== Proteome of human bone marrow stromal cells at the start of osteogenic differentiation (rows 1–371 of 4082) ==

Stromal cells were isolated from the bone marrow aspirates of healthy adult donors and expanded in culture. They were sampled at day 0, the point at which the expansion medium is replaced by osteogenic medium. That medium contains dexamethasone, β-glycerophosphate and ascorbic acid, which drive the cells toward bone-forming osteoblasts.

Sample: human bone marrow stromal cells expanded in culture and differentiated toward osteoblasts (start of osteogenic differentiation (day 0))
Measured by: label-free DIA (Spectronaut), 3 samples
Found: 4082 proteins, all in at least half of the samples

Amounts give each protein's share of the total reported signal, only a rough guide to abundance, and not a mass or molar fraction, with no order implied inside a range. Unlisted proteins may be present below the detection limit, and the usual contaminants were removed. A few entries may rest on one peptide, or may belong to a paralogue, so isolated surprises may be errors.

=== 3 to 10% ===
gene,protein_id,description
ACTG1,P63261,"Actin, cytoplasmic 2"
EEF1A1,P68104,Elongation factor 1-alpha 1

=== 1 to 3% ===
symbol,protein_id,protein_name
HSP90B1,P14625,Endoplasmin
LDHA,P00338,L-lactate dehydrogenase A chain
LMNA,P02545,Prelamin-A/C
PKM,P14618,Pyruvate kinase PKM
VIM,P08670,Vimentin

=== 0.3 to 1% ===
symbol,protein_id,description
ACTN1,P12814,Alpha-actinin-1
ALDOA,P04075,Fructose-bisphosphate aldolase A
ANXA2,P07355,Annexin A2
ANXA5,P08758,Annexin A5
ATP5F1A,P25705,"ATP synthase F(1) complex subunit alpha, mitochondrial"
CKAP4,Q07065,Cytoskeleton-associated protein 4
EEF2,P13639,Elongation factor 2
ENO1,P06733,Alpha-enolase
FLNA,P21333,Filamin-A
GAPDH,P04406,Glyceraldehyde-3-phosphate dehydrogenase
H2AC11/H2AC7/H2AC20/…,P0C0S8,Histone H2A type 1
H2BC12/H2BC12L/H2BC5/…,O60814,Histone H2B type 1-K
H4C1,P62805,Histone H4
HSP90AA1,P07900,Heat shock protein HSP 90-alpha
HSP90AB1,P08238,Heat shock protein HSP 90-beta
HSPA5,P11021,Endoplasmic reticulum chaperone BiP
HSPA8,P11142,Heat shock cognate 71 kDa protein
MYH9,P35579,Myosin-9
P4HB,P07237,Protein disulfide-isomerase
PDIA3,P30101,Protein disulfide-isomerase A3
PGK1,P00558,Phosphoglycerate kinase 1
RDX,P35241,Radixin
SERPINH1,P50454,Serpin H1
TPM1,P09493,Tropomyosin alpha-1 chain
TUBA1C,Q9BQE3,Tubulin alpha-1C chain
TUBB,P07437,Tubulin beta chain
TUBB4B,P68371,Tubulin beta-4B chain

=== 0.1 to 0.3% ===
symbol,protein_id,description
ACLY,P53396,ATP-citrate synthase
ACTA2,P62736,"Actin, aortic smooth muscle"
ACTBL2,Q562R1,Beta-actin-like protein 2
ACTN4,O43707,Alpha-actinin-4
ACTR3,P61158,Actin-related protein 3
AHNAK,Q09666,Neuroblast differentiation-associated protein AHNAK
ANPEP,P15144,Aminopeptidase N
ANXA1,P04083,Annexin A1
ANXA6,P08133,Annexin A6
ATP13A1,Q9HD20,Endoplasmic reticulum transmembrane helix translocase
ATP5F1B,P06576,"ATP synthase F(1) complex subunit beta, mitochondrial"
C4A,P0C0L4,Complement C4-A
CALD1,Q05682,Caldesmon
CALR,P27797,Calreticulin
CANX,P27824,Calnexin
CAP1,Q01518,Adenylyl cyclase-associated protein 1
CAPN2,P17655,Calpain-2 catalytic subunit
CC2D2A,Q9P2K1,Coiled-coil and C2 domain-containing protein 2A
CCT3,P49368,T-complex protein 1 subunit gamma
CCT6A,P40227,T-complex protein 1 subunit zeta
CCT8,P50990,T-complex protein 1 subunit theta
CD44,P16070,CD44 antigen
CFL1,P23528,Cofilin-1
CLIC1,O00299,Chloride intracellular channel protein 1
CLTC,Q00610,Clathrin heavy chain 1
COL12A1,Q99715,Collagen alpha-1(XII) chain
COL1A1,P02452,Collagen alpha-1(I) chain
COL6A1,P12109,Collagen alpha-1(VI) chain
COL6A2,P12110,Collagen alpha-2(VI) chain
COL6A3,P12111,Collagen alpha-3(VI) chain
COPA,P53621,Coatomer subunit alpha
COPB2,P35606,Coatomer subunit beta'
CTSB,P07858,Cathepsin B
CTSD,P07339,Cathepsin D
CYB5R3,P00387,NADH-cytochrome b5 reductase 3
DDOST,P39656,Dolichyl-diphosphooligosaccharide--protein glycosyltransferase 48 kDa subunit
DPYSL2,A0A1C7CYX9,Dihydropyrimidinase-related protein 2
DPYSL3,Q14195,Dihydropyrimidinase-related protein 3
EEF1D,P29692,Elongation factor 1-delta
EEF1G,P26641,Elongation factor 1-gamma
EFTUD2,Q15029,116 kDa U5 small nuclear ribonucleoprotein component
EIF4A1,P60842,Eukaryotic initiation factor 4A-I
FLNB,O75369,Filamin-B
FN1,P02751,Fibronectin
FSCN1,Q16658,Fascin
G6PD,P11413,Glucose-6-phosphate 1-dehydrogenase
GANAB,Q14697,Neutral alpha-glucosidase AB
GARS1,P41250,Glycine--tRNA ligase
GDI2,P50395,Rab GDP dissociation inhibitor beta
GSN,P06396,Gelsolin
H1-4,P10412,Histone H1.4
H1-5,P16401,Histone H1.5
HK1,P19367,Hexokinase-1
HNRNPA2B1,P22626,Heterogeneous nuclear ribonucleoproteins A2/B1
HNRNPC,P07910,Heterogeneous nuclear ribonucleoproteins C1/C2
HNRNPD,Q14103,Heterogeneous nuclear ribonucleoprotein D0
HNRNPK,P61978,Heterogeneous nuclear ribonucleoprotein K
HNRNPU,Q00839,Heterogeneous nuclear ribonucleoprotein U
HSPA9,P38646,"Stress-70 protein, mitochondrial"
HSPB1,P04792,Heat shock protein beta-1
HSPD1,P10809,"60 kDa heat shock protein, mitochondrial"
IQGAP1,P46940,Ras GTPase-activating-like protein IQGAP1
ITGB1,P05556,Integrin beta-1
LAMP1,P11279,Lysosome-associated membrane glycoprotein 1
LDHB,P07195,L-lactate dehydrogenase B chain
LGALS1,P09382,Galectin-1
LGALS3,P17931,Galectin-3
LMAN2,Q12907,Vesicular integral-membrane protein VIP36
MSN,P26038,Moesin
MVP,Q14764,Major vault protein
NCL,P19338,Nucleolin
NNMT,P40261,Nicotinamide N-methyltransferase
NT5E,P21589,5'-nucleotidase
PABPC1,P11940,Polyadenylate-binding protein 1
PDIA6,Q15084,Protein disulfide-isomerase A6
PFN1,P07737,Profilin-1
PGM1,P36871,Phosphoglucomutase-1
PLEC,Q15149,Plectin
PLOD2,O00469,"Procollagen-lysine,2-oxoglutarate 5-dioxygenase 2"
PLS3,P13797,Plastin-3
PPIB,P23284,Peptidyl-prolyl cis-trans isomerase B
PRDX1,Q06830,Peroxiredoxin-1
RACK1,P63244,Small ribosomal subunit protein RACK1
RAN,P62826,GTP-binding nuclear protein Ran
RNH1,P13489,Ribonuclease inhibitor
RPL3,P39023,Large ribosomal subunit protein uL3
RPL4,P36578,Large ribosomal subunit protein uL4
RPL6,Q02878,Large ribosomal subunit protein eL6
RPL7,P18124,Large ribosomal subunit protein uL30
RPL8,P62917,Large ribosomal subunit protein uL2
RPLP0,P05388,Large ribosomal subunit protein uL10
RPN1,P04843,Dolichyl-diphosphooligosaccharide--protein glycosyltransferase subunit 1
RPS2,P15880,Small ribosomal subunit protein uS5
RPS27A,P62979,Ubiquitin-ribosomal protein eS31 fusion protein
RPS3,P23396,Small ribosomal subunit protein uS3
RPS3A,P61247,Small ribosomal subunit protein eS1
RPS4X,P62701,"Small ribosomal subunit protein eS4, X isoform"
RPS6,P62753,Small ribosomal subunit protein eS6
RPS9,P46781,Small ribosomal subunit protein uS4
RPSA,P08865,Small ribosomal subunit protein uS2
RRBP1,Q9P2E9,Ribosome-binding protein 1
RTN4,Q9NQC3,Reticulon-4
SEPTIN9,Q9UHD8,Septin-9
SLC25A4,P12235,ADP/ATP translocase 1
SLC25A5,P05141,ADP/ATP translocase 2
SYNCRIP,O60506,Heterogeneous nuclear ribonucleoprotein Q
TAGLN,Q01995,Transgelin
THBS1,P07996,Thrombospondin-1
THY1,P04216,Thy-1 membrane glycoprotein
TLN1,Q9Y490,Talin-1
TLN2,Q9Y4G6,Talin-2
TPI1,P60174,Triosephosphate isomerase
TPM4,P67936,Tropomyosin alpha-4 chain
TUBB6,Q9BUF5,Tubulin beta-6 chain
TXNDC5,Q8NBS9,Thioredoxin domain-containing protein 5
UGDH,O60701,UDP-glucose 6-dehydrogenase
UQCRC1,P31930,"Cytochrome b-c1 complex subunit 1, mitochondrial"
VCL,P18206,Vinculin
VCP,P55072,Transitional endoplasmic reticulum ATPase
VDAC1,P21796,Non-selective voltage-gated ion channel VDAC1
WDR1,O75083,WD repeat-containing protein 1
YKT6,O15498,Synaptobrevin homolog YKT6
ZYX,Q15942,Zyxin

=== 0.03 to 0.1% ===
gene_name,accession,description
a0a1w2pnv4,A0A1W2PNV4,Actin-related protein 2/3 complex subunit 1A
AARS1,P49588,"Alanine--tRNA ligase, cytoplasmic"
ACTA1,P68133,"Actin, alpha skeletal muscle"
ADH5,P11766,Alcohol dehydrogenase class-3
AHCY,P23526,Adenosylhomocysteinase
AHNAK2,Q8IVF2,Protein AHNAK2
AK1,P00568,Adenylate kinase isoenzyme 1
ALDOC,P09972,Fructose-bisphosphate aldolase C
ANXA11,P50995,Annexin A11
ANXA4,P09525,Annexin A4
ANXA7,P20073,Annexin A7
AP2A1,O95782,AP-2 complex subunit alpha-1
AP2B1,P63010,AP-2 complex subunit beta
APMAP,Q9HDC9,Adipocyte plasma membrane-associated protein
ARHGAP1,Q07960,Rho GTPase-activating protein 1
ARPC2,O15144,Actin-related protein 2/3 complex subunit 2
ARPC4,P59998,Actin-related protein 2/3 complex subunit 4
ASPM,Q8IZT6,Abnormal spindle-like microcephaly-associated protein
ATP1A1,P05023,Sodium/potassium-transporting ATPase subunit alpha-1
BSG,P35613,Basigin
CALU,O43852,Calumenin
CAPN1,P07384,Calpain-1 catalytic subunit
CAPNS1,P04632,Calpain small subunit 1
CAVIN1,Q6NZI2,Caveolae-associated protein 1
CCT2,P78371,T-complex protein 1 subunit beta
CCT4,P50991,T-complex protein 1 subunit delta
CCT5,P48643,T-complex protein 1 subunit epsilon
CCT7,Q99832,T-complex protein 1 subunit eta
CNDP2,Q96KP4,Cytosolic non-specific dipeptidase
CNN2,Q99439,Calponin-2
COL1A2,P08123,Collagen alpha-2(I) chain
COPB1,P53618,Coatomer subunit beta
COPG1,Q9Y678,Coatomer subunit gamma-1
CRTAP,O75718,Cartilage-associated protein
CS,O75390,"Citrate synthase, mitochondrial"
CSE1L,P55060,Exportin-2
CTHRC1,Q96CG8,Collagen triple helix repeat-containing protein 1
DARS1,P14868,"Aspartate--tRNA ligase, cytoplasmic"
DDX39B,Q13838,Spliceosome RNA helicase DDX39B
DDX5,P17844,Probable ATP-dependent RNA helicase DDX5
DHX9,Q08211,ATP-dependent RNA helicase A
DLST,P36957,"Dihydrolipoyllysine-residue succinyltransferase component of 2-oxoglutarate dehydrogenase complex, mitochondrial"
DSTN,P60981,Destrin
DYNC1H1,Q14204,Cytoplasmic dynein 1 heavy chain 1
EDIL3,O43854,EGF-like repeat and discoidin I-like domain-containing protein 3
EEF1B2,P24534,Elongation factor 1-beta
EHD2,Q9NZN4,EH domain-containing protein 2
EIF3A,Q14152,Eukaryotic translation initiation factor 3 subunit A
EIF4G1,Q04637,Eukaryotic translation initiation factor 4 gamma 1
EPHX1,P07099,Epoxide hydrolase 1
EPRS1,P07814,Bifunctional glutamate/proline--tRNA ligase
ERGIC1,Q969X5,Endoplasmic reticulum-Golgi intermediate compartment protein 1
ERP29,P30040,Endoplasmic reticulum resident protein 29
EZR,P15311,Ezrin
FASN,P49327,Fatty acid synthase
FHL2,Q14192,Four and a half LIM domains protein 2
FKBP10,Q96AY3,Peptidyl-prolyl cis-trans isomerase FKBP10
FKBP9,O95302,Peptidyl-prolyl cis-trans isomerase FKBP9
GBE1,Q04446,"1,4-alpha-glucan-branching enzyme"
GFPT1,Q06210,Glutamine--fructose-6-phosphate aminotransferase [isomerizing] 1
GLS,O94925,"Glutaminase kidney isoform, mitochondrial"
GNB1,P62873,Guanine nucleotide-binding protein G(I)/G(S)/G(T) subunit beta-1
GPI,P06744,Glucose-6-phosphate isomerase
GRB7,Q14451,Growth factor receptor-bound protein 7
GSTO1,P78417,Glutathione S-transferase omega-1
GSTP1,P09211,Glutathione S-transferase P
H3C1/H3-3A/H3-4/…,P68431,Histone H3.1
HADHA,P40939,"Trifunctional enzyme subunit alpha, mitochondrial"
HADHB,P55084,"Trifunctional enzyme subunit beta, mitochondrial"
HDLBP,A0A024R4E5,Vigilin
HM13,Q8TCT9,Signal peptide peptidase
HNRNPA1,P09651,Heterogeneous nuclear ribonucleoprotein A1
HNRNPM,P52272,Heterogeneous nuclear ribonucleoprotein M
HSPA1A/HSPA1B,P0DMV8,Heat shock 70 kDa protein 1A
HSPA2,P54652,Heat shock-related 70 kDa protein 2
HSPH1,Q92598,Heat shock protein 105 kDa
HYOU1,Q9Y4L1,Hypoxia up-regulated protein 1
IARS1,P41252,"Isoleucine--tRNA ligase, cytoplasmic"
IDH1,O75874,Isocitrate dehydrogenase [NADP] cytoplasmic
IDH2,P48735,"Isocitrate dehydrogenase [NADP], mitochondrial"
ILF3,Q12906,Interleukin enhancer-binding factor 3
IPO5,O00410,Importin-5
ITGA11,Q9UKX5,Integrin alpha-11
ITGAV,P06756,Integrin alpha-V
KCTD12,Q96CX2,BTB/POZ domain-containing protein KCTD12
KNTC1,P50748,Kinetochore-associated protein 1
KPNB1,Q14974,Importin subunit beta-1
LAMP2,P13473,Lysosome-associated membrane glycoprotein 2
LASP1,Q14847,LIM and SH3 domain protein 1
LMAN1,P49257,Protein ERGIC-53
LMO7,Q8WWI1,LIM domain only protein 7
LRP1,Q07954,Prolow-density lipoprotein receptor-related protein 1
LRRC59,Q96AG4,Leucine-rich repeat-containing protein 59
MACF1,H3BPE1,Microtubule actin crosslinking factor 1
MAP1B,P46821,Microtubule-associated protein 1B
MAP4,P27816,Microtubule-associated protein 4
MARCKS,P29966,Myristoylated alanine-rich C-kinase substrate
MDH1,P40925,"Malate dehydrogenase, cytoplasmic"
MDH2,P40926,"Malate dehydrogenase, mitochondrial"
MMP14,P50281,Matrix metalloproteinase-14
MTHFD1,P11586,"C-1-tetrahydrofolate synthase, cytoplasmic"
MYDGF,Q969H8,Myeloid-derived growth factor
MYO1B,O43795,Unconventional myosin-Ib
MYO1C,O00159,Unconventional myosin-Ic
MYOF,Q9NZM1,Myoferlin
NAGK,Q9UJ70,N-acetyl-D-glucosamine kinase
NARS1,O43776,"Asparagine--tRNA ligase, cytoplasmic"
NIBAN2,Q96TA1,Protein Niban 2
NME2,P22392,Nucleoside diphosphate kinase B
NONO,Q15233,Non-POU domain-containing octamer-binding protein
NPM1,P06748,Nucleophosmin
NQO1,P15559,NAD(P)H dehydrogenase [quinone] 1
P3H1,Q32P28,Prolyl 3-hydroxylase 1
P4HA1,P13674,Prolyl 4-hydroxylase subunit alpha-1
P4HA2,O15460,Prolyl 4-hydroxylase subunit alpha-2
PALLD,Q8WX93,Palladin
PARK7,Q99497,Parkinson disease protein 7
PCBP1,Q15365,Poly(rC)-binding protein 1
PCBP2,Q15366,Poly(rC)-binding protein 2
PCYOX1,Q9UHG3,Prenylcysteine oxidase 1
PDCD6IP,Q8WUM4,Programmed cell death 6-interacting protein
PDIA4,P13667,Protein disulfide-isomerase A4
PDLIM5,Q96HC4,PDZ and LIM domain protein 5
PDLIM7,Q9NR12,PDZ and LIM domain protein 7
PEBP1,P30086,Phosphatidylethanolamine-binding protein 1
PEPD,P12955,Xaa-Pro dipeptidase
PFKP,Q01813,"ATP-dependent 6-phosphofructokinase, platelet type"
PGD,P52209,"6-phosphogluconate dehydrogenase, decarboxylating"
PGLS,O95336,6-phosphogluconolactonase
PGRMC2,O15173,Membrane-associated progesterone receptor component 2
PHB1,P35232,Prohibitin 1
PHB2,Q99623,Prohibitin-2
PHGDH,O43175,D-3-phosphoglycerate dehydrogenase
PLIN3,O60664,Perilipin-3
PLOD1,Q02809,"Procollagen-lysine,2-oxoglutarate 5-dioxygenase 1"
PLOD3,O60568,Multifunctional procollagen lysine hydroxylase and glycosyltransferase LH3
PPIA,P62937,Peptidyl-prolyl cis-trans isomerase A
PPP2R1A,P30153,Serine/threonine-protein phosphatase 2A 65 kDa regulatory subunit A alpha isoform
PRDX4,Q13162,Peroxiredoxin-4
PRDX6,P30041,Peroxiredoxin-6
PRKCSH,P14314,Glucosidase 2 subunit beta
PSAT1,Q9Y617,Phosphoserine aminotransferase
PSMA1,P25786,Proteasome subunit alpha type-1
PSMC2,P35998,26S proteasome regulatory subunit 7
PSMD11,O00231,26S proteasome non-ATPase regulatory subunit 11
PYGB,P11216,"Glycogen phosphorylase, brain form"
RAB5C,P51148,Ras-related protein Rab-5C
RAB7A,P51149,Ras-related protein Rab-7a
RAP1B,P61224,Ras-related protein Rap-1b
RARS1,P54136,"Arginine--tRNA ligase, cytoplasmic"
RBMX,P38159,"RNA-binding motif protein, X chromosome"
RCN1,Q15293,Reticulocalbin-1
RCN3,Q96D15,Reticulocalbin-3
RPL10A,P62906,Large ribosomal subunit protein uL1
RPL12,P30050,Large ribosomal subunit protein uL11
RPL13,P26373,Large ribosomal subunit protein eL13
RPL14,P50914,Large ribosomal subunit protein eL14
RPL15,P61313,Large ribosomal subunit protein eL15
RPL17,P18621,Large ribosomal subunit protein uL22
RPL18,Q07020,Large ribosomal subunit protein eL18
RPL19,P84098,Large ribosomal subunit protein eL19
RPL23A,P62750,Large ribosomal subunit protein uL23
RPL26,P61254,Large ribosomal subunit protein uL24
RPL27A,P46776,Large ribosomal subunit protein uL15
RPL34,P49207,Large ribosomal subunit protein eL34
RPL5,P46777,Large ribosomal subunit protein uL18
RPL7A,P62424,Large ribosomal subunit protein eL8
RPN2,P04844,Dolichyl-diphosphooligosaccharide--protein glycosyltransferase subunit 2
RPS10,P46783,Small ribosomal subunit protein eS10
RPS13,P62277,Small ribosomal subunit protein uS15
RPS16,P62249,Small ribosomal subunit protein uS9
RPS18,P62269,Small ribosomal subunit protein uS13
RPS25,P62851,Small ribosomal subunit protein eS25
RPS8,P62241,Small ribosomal subunit protein eS8
S100A6,P06703,Protein S100-A6
SARS1,P49591,"Serine--tRNA ligase, cytoplasmic"
SEC23A,Q15436,Protein transport protein Sec23A
SEC31A,O94979,Protein transport protein Sec31A
SEC61A1,P61619,Protein transport protein Sec61 subunit alpha isoform 1
SEPTIN2,Q15019,Septin-2
SERPINB6,P35237,Serpin B6
SERPINE2,P07093,Glia-derived nexin
SFPQ,P23246,"Splicing factor, proline- and glutamine-rich"
SHMT2,P34897,"Serine hydroxymethyltransferase, mitochondrial"
SLC25A3,Q00325,Solute carrier family 25 member 3
SND1,Q7KZF4,Staphylococcal nuclease domain-containing protein 1
SNRPB/SNRPN,P14678,Small nuclear ribonucleoprotein-associated proteins B and B'
SPTAN1,Q13813,"Spectrin alpha chain, non-erythrocytic 1"
SPTBN1,Q01082,"Spectrin beta chain, non-erythrocytic 1"
SRM,P19623,Spermidine synthase
SSR1,P43307,Translocon-associated protein subunit alpha
ST13,P50502,Hsc70-interacting protein
STAT1,P42224,Signal transducer and activator of transcription 1-alpha/beta
STIP1,P31948,Stress-induced-phosphoprotein 1
STT3A,P46977,Dolichyl-diphosphooligosaccharide--protein glycosyltransferase subunit STT3A
TAGLN2,P37802,Transgelin-2
TALDO1,P37837,Transaldolase
TARS1,P26639,"Threonine--tRNA ligase 1, cytoplasmic"
TCP1,P17987,T-complex protein 1 subunit alpha
TGM2,P21980,Protein-glutamine gamma-glutamyltransferase 2
TIGAR,Q9NQ88,"Fructose-2,6-bisphosphatase TIGAR"
TKT,P29401,Transketolase
TPM3,P06753,Tropomyosin alpha-3 chain
TSPYL2,Q9H2G4,Testis-specific Y-encoded-like protein 2
TUBA4A,P68366,Tubulin alpha-4A chain
TUBB2A,Q13885,Tubulin beta-2A chain
TUFM,P49411,"Elongation factor Tu, mitochondrial"
UBA1,P22314,Ubiquitin-like modifier-activating enzyme 1
UGP2,Q16851,UTP--glucose-1-phosphate uridylyltransferase
VAT1,Q99536,Synaptic vesicle membrane protein VAT-1 homolog
VDAC2,P45880,Non-selective voltage-gated ion channel VDAC2
VPS35,Q96QK1,Vacuolar protein sorting-associated protein 35
XRCC5,P13010,X-ray repair cross-complementing protein 5
XRCC6,P12956,X-ray repair cross-complementing protein 6

The most abundant proteins are cytoskeletal (cytoplasmic actin, vimentin, tubulins, filamin A, myosin-9), glycolytic enzymes and ER chaperones, together with collagen-processing proteins such as SERPINH1 and P4HB, as expected for matrix-producing mesenchymal cells.